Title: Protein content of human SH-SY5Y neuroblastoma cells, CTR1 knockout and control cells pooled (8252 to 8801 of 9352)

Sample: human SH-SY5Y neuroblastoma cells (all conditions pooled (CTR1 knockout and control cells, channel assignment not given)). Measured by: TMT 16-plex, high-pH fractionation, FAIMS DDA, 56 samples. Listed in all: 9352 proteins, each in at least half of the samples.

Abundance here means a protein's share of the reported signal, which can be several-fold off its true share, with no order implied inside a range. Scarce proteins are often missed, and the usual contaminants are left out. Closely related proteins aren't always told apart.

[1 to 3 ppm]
• ABHD17A
• ABHD18
• ACACB
• ACAP3
• ACTMAP
• ADCY9
• ADGRV1
• AGMAT
• AK7
• ALDH1A2
• ALPK1
• ANKH
• ANKRD12
• AP5B1
• APOBEC3C
• ARF1
• ARHGEF9
• ARL16
• ATF3
• B3GNT2
• B4GALNT1
• B4GALNT4
• BACH2
• BBS10
• BCDIN3D
• BCHE
• BCL2L11
• BFAR
• BIRC3
• BMPR1B
• BMPR2
• BNIP3L
• BOC
• BORCS8
• BRF2
• C12orf60
• C15orf39
• C19orf44
• C4orf33
• CADM2
• CADPS
• CAMKK1
• CARNMT1
• CASP4
• CAVIN1
• CCDC106
• CCDC120
• CCDC40
• CCDC9B
• CCN1
• CCNQ
• CCSER2
• CDK20
• CDKL3
• CDKN2D
• CERCAM
• CFAP418
• CGNL1
• CGRRF1
• CHCHD10
• CHODL
• CIB1
• CLCN2
• CLCN4
• CLIP3
• CLSTN1
• CLSTN3
• CLTCL1
• CLVS2
• CMTM7
• CNNM1
• COL4A1
• COPRS
• COQ4
• COX10
• CRACR2A
• CRAMP1
• CREB5
• CREBZF
• CRISPLD1
• CRPPA
• CRTC3
• CSRNP2
• CTNNBIP1
• CYB5R2
• CYBRD1
• CYP4V2
• DCAF4
• DDR1
• DDX3Y
• DEDD
• DENND2A
• DGKD
• DIPK1B
• DISC1
• DISP1
• DKK3
• DLC1
• DLL3
• DLX6
• DNAJC30
• DOP1A
• DPP10
• DUSP22
• DVL1
• DYNC1I1
• DYRK2
• E2F8
• EBF1
• ECHDC3
• EDEM2
• EFCAB2
• EFHD1
• ELAPOR2
• ELK3
• EMC9
• ENOX1
• ENTPD7
• EPOP
• ESPNL
• ETNK2
• F10
• FAM124A
• FAM135A
• FAM151B
• FAM168B
• FAM241A
• FAM53C
• FANCC
• FASTK
• FBXL3
• FBXO10
• FBXO25
• FBXO6
• FBXW2
• FBXW5
• FBXW7
• FGF1
• FGGY
• FIGN
• FKTN
• FNIP2
• FOXC1
• FOXI3
• FOXJ2
• FUNDC1
• GCOM2
• GEM
• GFOD1
• GGACT
• GINM1
• GJC1
• GLI2
• GMCL1
• GMFG
• GNB5
• GNG4
• GPATCH3
• GPNMB
• GPX3
• GRAMD1B
• GRTP1
• GSTM1
• HCFC2
• HDAC10
• HECA
• HEXD
• HOXC5
• HPCAL4
• HSP90AB3P
• HSPG2
• HYAL2
• HYCC2
• HYI
• HYKK
• ID3
• IFNAR1
• IFT70B
• IFTAP
• IKZF5
• INTS6L
• INVS
• IQSEC2
• ISLR
• ITGA7
• ITGB3
• ITGB3BP
• ITPRIPL1
• JAK2
• JAKMIP2
• JMJD4
• JPH1
• KCNAB1
• KCNJ8
• KCNQ5
• KCTD6
• KCTD7
• KDM4D
• KDM7A
• KIAA0513
• KICS2
• KIF27
• KLHL17
• KLHL20
• KLHL24
• KLHL28
• KLHL36
• KPNA5
• KRBA1
• KRCC1
• LACC1
• LAMP5
• LCOR
• LDAF1
• LIAS
• LIN28B
• LINGO2
• LIPT1
• LMBRD1
• LNX2
• LOXL2
• LOXL3
• LPAR1
• LRFN3
• LRP12
• LSM10
• LTBP3
• LZTS3
• MAGEA2
• MAGEF1
• MANSC1
• MAP2K3
• MAP7D2
• MAPK8IP1
• MED11
• MED21
• METTL25
• METTL4
• MFAP3
• MFSD14B
• MFSD5
• MIGA2
• MIIP
• MKS1
• MLF1
• MME
• MOB3B
• MRNIP
• MSRB3
• MTERF2
• MTRR
• MTURN
• MXRA8
• MYADM
• MYO10
• MYO1D
• NAA38
• NEFL
• NEIL3
• NEUROG2
• NICN1
• NIPA2
• NMNAT1
• NPHP1
• NPHP4
• NR1D2
• NR1H2
• NSG1
• NUDT18
• NXT2
• OGG1
• ONECUT2
• ORMDL2
• OSBP2
• OSBPL10
• OSTF1
• OTUD3
• OXR1
• PABIR1
• PAK5
• PALB2
• PANK1
• PAQR3
• PARD3B
• PARP9
• PBLD
• PCDH17
• PCDHA12
• PCDHB16
• PCDHB4
• PCDHB6
• PDZK1
• PEG10
• PET117
• PEX10
• PEX11A
• PEX26
• PGBD1
• PGBD2
• PGBD4
• PHLDB3
• PIGB
• PIGW
• PIK3R3
• PIP5K1C
• PKIA
• PKN3
• PKNOX1
• PLAT
• PLCL2
• PLD6
• POLH
• POLM
• POLQ
• POPDC1
• PPP1R15B
• PPP1R26
• PPRC1
• PPTC7
• PREX1
• PRKAG2
• PRMT2
• PROS1
• PRR14
• PTGES3L
• PTPN4
• PURG
• PXYLP1
• RAB11FIP5
• RAB15
• RAB20
• RAB36
• RAB3B
• RAB9B
• RANBP17
• RBAK
• RCBTB2
• REXO5
• RFLNB
• RGMB
• RGPD1
• RGS4
• RGS5
• RHBDD3
• RHOF
• RHOQ
• RIMKLB
• RIN1
• RMND5B
• RNF10
• RNF111
• RNF130
• RNF141
• RNF187
• RNF19A
• RNF8
• RPGRIP1L
• RPUSD1
• RTKN2
• RUNDC3A
• RWDD2A
• RYK
• SAMD11
• SAMD9L
• SANBR
• SBK1
• SBNO2
• SCAND1
• SCD5
• SELENOT
• SEMA3A
• SERF1A
• SETDB2
• SFI1
• SFMBT1
• SFMBT2
• SFR1
• SH3BP5
• SH3TC1
• SHC3
• SHISA4
• SHROOM1
• SIAH2
• SKI
• SKIL
• SLC16A2
• SLC23A2
• SLC25A33
• SLC25A35
• SLC2A4
• SLC35B3
• SLC35E3
• SLC36A4
• SLC38A7
• SLC39A8
• SLC41A3
• SLC45A4
• SLC47A1
• SLC66A3
• SLC67A1
• SLC7A11
• SLC7A2
• SLC8A1
• SLC9A8
• SLIT3
• SMIM19
• SMURF1
• SNAP91
• SNCG
• SNRNP25
• SNX13
• SNX32
• SOCS6
• SOX4
• SP2
• SPATA33
• SPOPL
• SPPL2B
• SPRED2
• SRF
• ST3GAL2
• STARD10
• STARD5
• STEAP1
• STRADA
• STYX
• STYXL1
• SUGCT
• SVIP
• SYDE1
• SYNGR1
• SYT9
• TBC1D14
• TBC1D32
• TCEA3
• TEC
• TET1
• TH
• THAP4
• THAP9
• THBS1
• TICRR
• TIGD2
• TM2D3
• TMEFF1
• TMEM106C
• TMEM108
• TMEM160
• TMEM161B
• TMEM179B
• TMEM184B
• TMEM248
• TMEM35B
• TMEM39A
• TMEM39B
• TMSB4X
• TMT1B
• TNFAIP1
• TNKS2
• TOB1
• TOP1MT
• TOR2A
• TPCN1
• TPGS2
• TPST2
• TRAF3IP3
• TRAIP
• TRAK2
• TRDMT1
• TRIM39
• TRIM8
• TRMT44
• TSKU
• TSPAN13
• TSPAN33
• TTLL5
• TTLL7
• TUBB1
• TUBB8
• TXNDC11
• U2AF1L4
• UBE2E2
• UBE2Q2
• UPP1
• USP31
• VAMP2
• VCAN
• VCPKMT
• VWA5B2
• WASH6P
• WBP1L
• WDR53
• WDR5B
• WWP1
• WWTR1
• XYLT1
• YAF2
• YDJC
• ZBED3
• ZBTB26
• ZBTB3
• ZBTB39
• ZBTB6
• ZBTB7A
• ZC3H3
• ZCCHC2
• ZDHHC3
• ZFAND2B
• ZFP14
• ZNF14
• ZNF200
• ZNF211
• ZNF214
• ZNF227
• ZNF264
• ZNF35
• ZNF354A
• ZNF420
• ZNF449
• ZNF496
• ZNF503
• ZNF513
• ZNF518B
• ZNF521
• ZNF524
• ZNF557
• ZNF564
• ZNF581
• ZNF594
• ZNF623
• ZNF625
• ZNF658
• ZNF670
• ZNF672
• ZNF688
• ZNF7
• ZNF71
• ZNF724
• ZNF738
• ZNF749
• ZNF770
• ZNF773
• ZNF780A
• ZNF791
• ZNF829
• ZNF98
• ZSCAN2
• ZSCAN26
• ZSCAN5A
• ZXDC